## XP_416493.5 cystatin-A, Gallus gallus

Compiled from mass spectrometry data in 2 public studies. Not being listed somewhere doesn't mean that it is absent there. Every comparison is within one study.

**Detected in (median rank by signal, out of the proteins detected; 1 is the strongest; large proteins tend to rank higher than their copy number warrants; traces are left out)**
- upper beak epithelium  #240 of 1500 (1 study)
- egg tooth  #290 of 1400 (1 study)
- DF-1 cells  #710 of 2800 (1 study)
- DF-1 cells (Gallus gallus with Infectious bursal disease virus)  #730 of 2900 (1 study)